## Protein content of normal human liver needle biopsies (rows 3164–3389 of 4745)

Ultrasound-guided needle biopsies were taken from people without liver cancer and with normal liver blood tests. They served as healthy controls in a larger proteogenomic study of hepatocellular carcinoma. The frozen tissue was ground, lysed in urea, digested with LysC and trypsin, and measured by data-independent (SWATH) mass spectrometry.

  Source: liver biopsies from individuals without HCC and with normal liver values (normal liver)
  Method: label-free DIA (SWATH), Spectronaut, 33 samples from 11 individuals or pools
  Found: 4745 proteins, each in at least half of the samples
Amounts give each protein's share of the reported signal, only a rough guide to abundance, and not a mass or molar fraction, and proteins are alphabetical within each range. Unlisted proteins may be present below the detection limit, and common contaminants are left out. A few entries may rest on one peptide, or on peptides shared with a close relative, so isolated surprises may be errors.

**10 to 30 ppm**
Gene,Name
AAMP,Angio-associated migratory cell protein
AASDHPPT,L-aminoadipate-semialdehyde dehydrogenase-phosphopantetheinyl transferase
ABCB1,ATP-dependent translocase ABCB1
ABCF3,ATP-binding cassette sub-family F member 3
ACTR10,Actin-related protein 10
ADAR,Double-stranded RNA-specific adenosine deaminase
AGFG1,Arf-GAP domain and FG repeat-containing protein 1
AGRN,Agrin
AHSP,Alpha-hemoglobin-stabilizing protein
ALAS1,"5-aminolevulinate synthase, non-specific, mitochondrial"
ANK2,Ankyrin-2
AP3S1,AP-3 complex subunit sigma-1
ARHGEF10L,Rho guanine nucleotide exchange factor 10-like protein
ARL6IP4,ADP-ribosylation factor-like protein 6-interacting protein 4
ARRB1,Beta-arrestin-1
ARRB2,Beta-arrestin-2
ASPN,Asporin
ATG7,Ubiquitin-like modifier-activating enzyme ATG7
ATL2,Atlastin-2
ATP11C,Phospholipid-transporting ATPase IG
ATP6V1C1,V-type proton ATPase subunit C 1
ATP6V1D,V-type proton ATPase subunit D
ATP6V1H,V-type proton ATPase subunit H
ATPAF2,ATP synthase mitochondrial F1 complex assembly factor 2
BCAM,Basal cell adhesion molecule
BNIP1,Vesicle transport protein SEC20
BOLA2,BolA-like protein 2
BRK1,Protein BRICK1
BTD,Biotinidase
C19orf12,Protein C19orf12
C8B,Complement component C8 beta chain
CAMSAP3,Calmodulin-regulated spectrin-associated protein 3
CAPG,Macrophage-capping protein
CBX1,Chromobox protein homolog 1
CCDC141,Coiled-coil domain-containing protein 141
CCDC22,Coiled-coil domain-containing protein 22
CCDC25,Coiled-coil domain-containing protein 25
CCDC51,Mitochondrial potassium channel
CCDC93,Coiled-coil domain-containing protein 93
CD2AP,CD2-associated protein
CD44,CD44 antigen
CD74,HLA class II histocompatibility antigen gamma chain
CD99L2,CD99 antigen-like protein 2
CELF1,CUGBP Elav-like family member 1
CELF2,CUGBP Elav-like family member 2
CERS4,Ceramide synthase 4
CHP1,Calcineurin B homologous protein 1
CHPF2,Chondroitin sulfate glucuronyltransferase
CHST14,Carbohydrate sulfotransferase 14
CIAO2A,Cytosolic iron-sulfur assembly component 2A
CIDEB,Lipid transferase CIDEB
CLNS1A,Methylosome subunit pICln
COG1,Conserved oligomeric Golgi complex subunit 1
COMMD2,COMM domain-containing protein 2
CRELD2,Protein disulfide isomerase CRELD2
CRYZL1,Quinone oxidoreductase-like protein 1
CUL1,Cullin-1
CWC15,Spliceosome-associated protein CWC15 homolog
DCAF8,DDB1- and CUL4-associated factor 8
DCAKD,Dephospho-CoA kinase domain-containing protein
DDX41,Probable ATP-dependent RNA helicase DDX41
DDX46,Probable ATP-dependent RNA helicase DDX46
DHRS11,Dehydrogenase/reductase SDR family member 11
DMD,Dystrophin
DNAJC19,Mitochondrial import inner membrane translocase subunit TIM14
DNAJC25,DnaJ homolog subfamily C member 25
DRG2,Developmentally-regulated GTP-binding protein 2
DTD1,D-aminoacyl-tRNA deacylase 1
DYNC1LI1,Cytoplasmic dynein 1 light intermediate chain 1
ECPAS,Proteasome adapter and scaffold protein ECM29
EIF2B5,Translation initiation factor eIF2B subunit epsilon
EIF4G3,Eukaryotic translation initiation factor 4 gamma 3
ELMO2,Engulfment and cell motility protein 2
EML3,Echinoderm microtubule-associated protein-like 3
EPB41L3,Band 4.1-like protein 3
EPN3,Epsin-3
ERI3,ERI1 exoribonuclease 3
F11,Coagulation factor XI
F7,Coagulation factor VII
FAM3C,Protein FAM3C
FLAD1,FAD synthase
FNTA,Protein farnesyltransferase/geranylgeranyltransferase type-1 subunit alpha
FRY,Protein furry homolog
FTO,Alpha-ketoglutarate-dependent dioxygenase FTO
FYCO1,FYVE and coiled-coil domain-containing protein 1
GCFC2,Intron Large complex component GCFC2
GCK,Hexokinase-4
GCN1,Stalled ribosome sensor GCN1
GFER,FAD-linked sulfhydryl oxidase ALR
GLIPR2,Golgi-associated plant pathogenesis-related protein 1
GNAI1,Guanine nucleotide-binding protein G(i) subunit alpha-1
GOSR2,Golgi SNAP receptor complex member 2
GPAM,"Glycerol-3-phosphate acyltransferase 1, mitochondrial"
GRB14,Growth factor receptor-bound protein 14
GSTM3,Glutathione S-transferase Mu 3
HBS1L,HBS1-like protein
HDDC3,"Guanosine-3',5'-bis(diphosphate) 3'-pyrophosphohydrolase MESH1"
HINT3,Adenosine 5'-monophosphoramidase HINT3
HIP1,Huntingtin-interacting protein 1
HNF4A,Hepatocyte nuclear factor 4-alpha
HOOK1,Protein Hook homolog 1
HUWE1,E3 ubiquitin-protein ligase HUWE1
IFIT1,Antiviral innate immune response effector IFIT1
INPP5F,Phosphatidylinositide phosphatase SAC2
ISCA2,"Iron-sulfur cluster assembly 2 homolog, mitochondrial"
KIF5B,Kinesin-1 heavy chain
KLC4,Kinesin light chain 4
LARP1,La-related protein 1
LBP,Lipopolysaccharide-binding protein
LCN2,Neutrophil gelatinase-associated lipocalin
LEMD2,LEM domain-containing protein 2
LETMD1,LETM1 domain-containing protein 1
LIMD1,LIM domain-containing protein 1
LONP2,"Lon protease homolog 2, peroxisomal"
LRCH1,Leucine-rich repeat and calponin homology domain-containing protein 1
LSM12,Protein LSM12
LTBP3,Latent-transforming growth factor beta-binding protein 3
LUC7L3,Luc7-like protein 3
MAN2B1,Lysosomal alpha-mannosidase
MARCO,Macrophage receptor MARCO
MGAT1,"Alpha-1,3-mannosyl-glycoprotein 2-beta-N-acetylglucosaminyltransferase"
MKLN1,Muskelin
MME,Neprilysin
MOB1A,MOB kinase activator 1A
MOCOS,Molybdenum cofactor sulfurase
MRPL37,Large ribosomal subunit protein mL37
MRPL38,Large ribosomal subunit protein mL38
MRPS18A,Large ribosomal subunit protein mL66
MRPS22,Small ribosomal subunit protein mS22
MRPS23,Small ribosomal subunit protein mS23
MTARC1,Mitochondrial amidoxime-reducing component 1
MTFR1L,Mitochondrial fission regulator 1-like
MTREX,Exosome RNA helicase MTR4
NAT2,Arylamine N-acetyltransferase 2
NDUFAF3,NADH dehydrogenase [ubiquinone] 1 alpha subcomplex assembly factor 3
NECTIN2,Nectin-2
NELFB,Negative elongation factor B
NFS1,Cysteine desulfurase
NHLRC3,NHL repeat-containing protein 3
NMD3,60S ribosomal export protein NMD3
NSUN2,RNA cytosine C(5)-methyltransferase NSUN2
NUDT4,Diphosphoinositol polyphosphate phosphohydrolase 2
NUMA1,Nuclear mitotic apparatus protein 1
NUP210,Nuclear pore membrane glycoprotein 210
NUP98,Nuclear pore complex protein Nup98-Nup96
NXF1,Nuclear RNA export factor 1
ODR4,Protein odr-4 homolog
OSBPL2,Oxysterol-binding protein-related protein 2
OTULIN,Ubiquitin thioesterase otulin
OXR1,Oxidation resistance protein 1
P04745,
P3H1,Prolyl 3-hydroxylase 1
PAFAH1B3,Platelet-activating factor acetylhydrolase IB subunit alpha1
PALS2,Protein PALS2
PCDH1,Protocadherin-1
PDSS2,All trans-polyprenyl-diphosphate synthase PDSS2
PEX11B,Peroxisomal membrane protein 11B
PLIN5,Perilipin-5
PNPLA6,Patatin-like phospholipase domain-containing protein 6
POLR2E,"DNA-directed RNA polymerases I, II, and III subunit RPABC1"
POLR2H,"DNA-directed RNA polymerases I, II, and III subunit RPABC3"
POP4,Ribonuclease P protein subunit p29
PPID,Peptidyl-prolyl cis-trans isomerase D
PPM1G,Protein phosphatase 1G
PPP2CB,Serine/threonine-protein phosphatase 2A catalytic subunit beta isoform
PRKACB,cAMP-dependent protein kinase catalytic subunit beta
PRP4K,Serine/threonine-protein kinase PRP4 homolog
PRTN3,Myeloblastin
PTPN6,Tyrosine-protein phosphatase non-receptor type 6
RAB8B,Ras-related protein Rab-8B
RANBP2,E3 SUMO-protein ligase RanBP2
RAP1GDS1,Rap1 GTPase-GDP dissociation stimulator 1
RAP2B,Ras-related protein Rap-2b
RETN,Resistin
REXO2,"Oligoribonuclease, mitochondrial"
RILP,Rab-interacting lysosomal protein
RNF14,E3 ubiquitin-protein ligase RNF14
RNF5,E3 ubiquitin-protein ligase RNF5
ROCK2,Rho-associated protein kinase 2
RUSF1,RUS family member 1
RXRA,Retinoic acid receptor RXR-alpha
SART3,"Spliceosome associated factor 3, U4/U6 recycling protein"
SCRIB,Protein scribble homolog
SDHD,"Succinate dehydrogenase [ubiquinone] cytochrome b small subunit, mitochondrial"
SEPTIN3,Neuronal-specific septin-3
SERPINA10,Protein Z-dependent protease inhibitor
SERPINA5,Plasma serine protease inhibitor
SERPINA6,Corticosteroid-binding globulin
SF3B5,Splicing factor 3B subunit 5
SLC13A5,Na(+)/citrate cotransporter
SLC19A3,Thiamine transporter 2
SLC35A4,SLC35A4 upstream open reading frame protein
SLC38A4,Sodium-coupled neutral amino acid transporter 4
SMARCC2,SWI/SNF complex subunit SMARCC2
SNRNP40,U5 small nuclear ribonucleoprotein 40 kDa protein
SNX17,Sorting nexin-17
SNX18,Sorting nexin-18
SON,Protein SON
SP100,Nuclear autoantigen Sp-100
SQLE,Squalene monooxygenase
STAB1,Stabilin-1
STAT5B,Signal transducer and activator of transcription 5B
STXBP2,Syntaxin-binding protein 2
SUMO2,Small ubiquitin-related modifier 2
SUMO3,Small ubiquitin-related modifier 3
SUPT16H,FACT complex subunit SPT16
TAOK3,Serine/threonine-protein kinase TAO3
TAPT1,Transmembrane anterior posterior transformation protein 1 homolog
THYN1,Thymocyte nuclear protein 1
TMEM177,Transmembrane protein 177
TMOD1,Tropomodulin-1
TNS2,Tensin-2
TOMM40,Mitochondrial import receptor subunit TOM40 homolog
TP53RK,EKC/KEOPS complex subunit TP53RK
TTC7B,Tetratricopeptide repeat protein 7B
TXLNA,Alpha-taxilin
UBA52,Ubiquitin-ribosomal protein eL40 fusion protein
UBR4,E3 ubiquitin-protein ligase UBR4
UBTF,Nucleolar transcription factor 1
VCPIP1,Deubiquitinating protein VCPIP1
VPS36,Vacuolar protein-sorting-associated protein 36
VPS4A,Vacuolar protein sorting-associated protein 4A
VSNL1,Visinin-like protein 1
ZFR,Zinc finger RNA-binding protein
ZNRD2,Protein ZNRD2
ZSWIM6,Zinc finger SWIM domain-containing protein 6